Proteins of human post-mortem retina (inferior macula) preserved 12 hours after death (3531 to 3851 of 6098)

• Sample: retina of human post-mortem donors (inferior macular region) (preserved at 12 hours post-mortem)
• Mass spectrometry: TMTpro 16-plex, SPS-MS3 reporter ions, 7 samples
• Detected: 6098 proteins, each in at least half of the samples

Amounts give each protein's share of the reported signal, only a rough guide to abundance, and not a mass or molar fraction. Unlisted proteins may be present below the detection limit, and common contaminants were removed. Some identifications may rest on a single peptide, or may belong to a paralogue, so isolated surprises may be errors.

gene name	accession	share (ppm)
ATP6AP2	O75787	20
UBE2H	P62256	20
AAR2	Q9Y312	20
LUZP1	Q86V48	20
ALPL	P05186	20
PTK2	Q05397	20
HIRIP3	Q9BW71	20
FGF2	P09038	20
SLC4A8	Q2Y0W8	20
GOLPH3	Q9H4A6	20
NUP188	Q5SRE5	20
RAPH1	Q70E73	20
AUH	Q13825	20
MEMO1	Q9Y316	20
HACD2	Q6Y1H2	20
ARL5B	Q96KC2	20
TBC1D10A	Q9BXI6	20
SNX17	Q15036	20
CAMKK1	Q8N5S9	20
PSMF1	Q92530	20
RAB23	Q9ULC3	20
POLR3E	Q9NVU0	20
RFC3	P40938	20
MON1B	Q7L1V2	20
MRPS25	P82663	20
POLG	P54098	20
STARD10	Q9Y365	20
MRPL14	Q6P1L8	20
ARIH2	O95376	20
EIPR1	Q53HC9	20
ZC3H13	Q5T200	20
IFT81	Q8WYA0	20
MAIP1	Q8WWC4	20
ADI1	Q9BV57	20
ANO2	Q9NQ90	20
METAP1	P53582	20
CNOT4	O95628	20
AVL9	Q8NBF6	20
GLRX	P35754	20
KRAS	P01116	20
OCIAD2	Q56VL3	20
NDUFAF6	Q330K2	20
MRPL15	Q9P015	20
ABI2	Q9NYB9	20
RBFOX2	O43251	20
WDR89	Q96FK6	20
IGF2R	P11717	20
RPL35	P42766	20
NOVA1	P51513	20
GRK2	P25098	20
CELF1	Q92879	20
ARID1B	Q8NFD5	19
TSR2	Q969E8	19
SRC	P12931	19
KIAA1143	Q96AT1	19
ABCA7	Q8IZY2	19
UAP1	Q16222	19
GCDH	Q92947	19
EIF2B4	Q9UI10	19
CRP	P02741	19
RP2	O75695	19
POLR1C	O15160	19
STRN3	Q13033	19
CDC16	Q13042	19
GFM2	Q969S9	19
KHDRBS3	O75525	19
PLPP2	O43688	19
SLC25A40	Q8TBP6	19
KDM5C	P41229	19
YIF1B	Q5BJH7	19
KCTD7	Q96MP8	19
PCP4L1	A6NKN8	19
RAX2	Q96IS3	19
CHM	P24386	19
HMG20A	Q9NP66	19
USP24	Q9UPU5	19
BIRC6	Q9NR09	19
S100B	P04271	19
POLR3D	P05423	19
ANKRD33B	A6NCL7	19
EMC2	Q15006	19
ITGA7	Q13683	19
ZNF814	B7Z6K7	19
SCFD2	Q8WU76	19
AAMP	Q13685	19
SFSWAP	Q12872	19
NELFB	Q8WX92	19
DSN1	Q9H410	19
ERMP1	Q7Z2K6	19
POLR3C	Q9BUI4	19
TRIP11	Q15643	19
CLYBL	Q8N0X4	19
TIMM23	O14925	19
ARPC5	O15511	19
YES1	P07947	19
RABL3	Q5HYI8	19
LRWD1	Q9UFC0	19
CNOT9	Q92600	19
PTP4A3	O75365	19
BNIP3L	O60238	19
NUP62	P37198	19
NFIC	P08651	19
RPP25	Q9BUL9	19
SPTLC2	O15270	19
PHYKPL	Q8IUZ5	19
ISCA2	Q86U28	19
BACC1	Q8IXM2	19
ASPSCR1	Q9BZE9	19
QTRT1	Q9BXR0	19
KCNJ13	O60928	19
SNX18	Q96RF0	18
SETD7	Q8WTS6	18
RETREG2	Q8NC44	18
PLG	P00747	18
PFDN4	Q9NQP4	18
ALG11	Q2TAA5	18
SHANK2	Q9UPX8	18
GADD45GIP1	Q8TAE8	18
SYVN1	Q86TM6	18
CFAP36	Q96G28	18
NTRK2	Q16620	18
ACAP2	Q15057	18
CEP152	O94986	18
NEDD8	Q15843	18
PPP1R10	Q96QC0	18
WASHC3	Q9Y3C0	18
HECTD1	Q9ULT8	18
SMYD3	Q9H7B4	18
SLC25A14	O95258	18
ELP3	Q9H9T3	18
PCMTD2	Q9NV79	18
PTPN1	P18031	18
EPHA3	P29320	18
KRR1	Q13601	18
TMEM167A	Q8TBQ9	18
BOLA3	Q53S33	18
SYAP1	Q96A49	18
POLR3F	Q9H1D9	18
SLC4A1AP	Q9BWU0	18
MTMR2	Q13614	18
VKORC1	Q9BQB6	18
CAMLG	P49069	18
COMMD4	Q9H0A8	18
SLC39A12	Q504Y0	18
AFM	P43652	18
MAGT1	Q9H0U3	18
TAPBP	O15533	18
AGO3	Q9H9G7	18
SORCS1	Q8WY21	18
CELF3	Q5SZQ8	18
RBM3	P98179	18
METTL14	Q9HCE5	18
SPTA1	P02549	18
NUP35	Q8NFH5	18
DENND4C	Q5VZ89	18
NXNL1	Q96CM4	18
ERMN	Q8TAM6	18
ABLIM3	O94929	18
IFT122	Q9HBG6	18
LCLAT1	Q6UWP7	18
CPLX3	Q8WVH0	18
AGPS	O00116	18
TTC5	Q8N0Z6	18
PACS2	Q86VP3	18
PHF2	O75151	18
TNS3	Q68CZ2	18
SDSL	Q96GA7	18
IFT88	Q13099	17
ITGB5	P18084	17
IGF1R	P08069	17
FUCA2	Q9BTY2	17
GCLM	P48507	17
CCDC97	Q96F63	17
RALYL	Q86SE5	17
PTEN	P60484	17
COX7A1	P24310	17
GHITM	Q9H3K2	17
ZNF787	Q6DD87	17
BCL2L2	Q92843	17
PTCD3	Q96EY7	17
VPS26C	O14972	17
XRCC1	P18887	17
NUDT12	Q9BQG2	17
ORC2	Q13416	17
PELO	Q9BRX2	17
PDLIM3	Q53GG5	17
RING1	Q06587	17
SMPD4	Q9NXE4	17
FAM98C	Q17RN3	17
MEF2D	Q14814	17
PTPRF	P10586	17
RABGGTB	P53611	17
AP3B1	O00203	17
TACC1	O75410	17
MRI1	Q9BV20	17
EIF2B2	P49770	17
PHF3	Q92576	17
ARMCX1	Q9P291	17
GOLM2	Q6P4E1	17
RMND5A	Q9H871	17
PIK3R1	P27986	17
RFC1	P35251	17
RASSF2	P50749	17
PLCH1	Q4KWH8	17
CPNE1	Q99829	17
MICAL3	Q7RTP6	17
DDX39A	O00148	17
GOLIM4	O00461	17
PPP2R2D	Q66LE6	17
QSOX2	Q6ZRP7	17
ORC3	Q9UBD5	17
SEC62	Q99442	17
ACAA1	P09110	17
MCF2L	O15068	17
MRPS28	Q9Y2Q9	17
NLGN2	Q8NFZ4	17
PPFIA2	O75334	17
ATRN	O75882	17
NECTIN2	Q92692	17
NCOR1	O75376	17
PLXNB1	O43157	17
PPP2R5C	Q13362	17
STK38L	Q9Y2H1	17
GSTT1	P30711	17
LNPEP	Q9UIQ6	17
HSPA14	Q0VDF9	17
TRAPPC11	Q7Z392	17
CNTNAP2	Q9UHC6	17
RIPK1	Q13546	17
TIMM9	Q9Y5J7	17
DIS3L2	Q8IYB7	17
STX8	Q9UNK0	17
MARS2	Q96GW9	17
ELAVL3	Q14576	16
SSX2IP	Q9Y2D8	16
TSC22D1	Q15714	16
LRIT1	Q9P2V4	16
PPIP5K1	Q6PFW1	16
CYLD	Q9NQC7	16
UNC13C	Q8NB66	16
AP1S2	P56377	16
VWA5A	O00534	16
ABCB6	Q9NP58	16
AKAP8	O43823	16
NUMB	P49757	16
CBR4	Q8N4T8	16
BECN1	Q14457	16
GATB	O75879	16
CABP5	Q9NP86	16
TCEAL5	Q5H9L2	16
KCNMA1	Q12791	16
AKR1C2	P52895	16
POLDIP2	Q9Y2S7	16
PSMB9	P28065	16
VEZT	Q9HBM0	16
SCAF1	Q9H7N4	16
MRPL24	Q96A35	16
ORMDL1	Q9P0S3	16
MCMBP	Q9BTE3	16
HINT3	Q9NQE9	16
STIM1	Q13586	16
OPA3	Q9H6K4	16
MKRN2	Q9H000	16
RRAGA	Q7L523	16
CTTNBP2	Q8WZ74	16
DDHD1	Q8NEL9	16
ZER1	Q7Z7L7	16
DLG3	Q92796	16
DUSP23	Q9BVJ7	16
CLIP1	P30622	16
HTRA1	Q92743	16
POFUT2	Q9Y2G5	16
PLSCR1	O15162	16
QKI	Q96PU8	16
MINK1	Q8N4C8	16
FLAD1	Q8NFF5	16
CREB1	P16220	16
HEXIM1	O94992	16
OPLAH	O14841	16
DICER1	Q9UPY3	16
WDR18	Q9BV38	16
INTS3	Q68E01	16
POGLUT3	Q7Z4H8	16
TOMM34	Q15785	16
AGTPBP1	Q9UPW5	16
TUBGCP4	Q9UGJ1	16
TXLNA	P40222	16
FNBP1	Q96RU3	16
CCNK	O75909	16
CYBC1	Q9BQA9	16
EXOSC1	Q9Y3B2	16
RSBN1	Q5VWQ0	16
LSM12	Q3MHD2	16
PPP1R37	O75864	16
ZC3HC1	Q86WB0	16
GFRA2	O00451	16
MARK3	P27448	16
WDFY3	Q8IZQ1	16
DDX3Y	O15523	15
SDF2L1	Q9HCN8	15
COPRS	Q9NQ92	15
IPO11	Q9UI26	15
TK2	O00142	15
CDC34	P49427	15
SRXN1	Q9BYN0	15
CASTOR2	A6NHX0	15
CNOT10	Q9H9A5	15
VTI1B	Q9UEU0	15
SLC23A2	Q9UGH3	15
CAV2	P51636	15
CNOT3	O75175	15
CPNE8	Q86YQ8	15
AAAS	Q9NRG9	15
SFXN5	Q8TD22	15
RPP30	P78346	15
TFCP2	Q12800	15
TRAPPC6B	Q86SZ2	15
S1PR1	P21453	15
LRRC20	Q8TCA0	15
RPS4Y1	P22090	15
SENP8	Q96LD8	15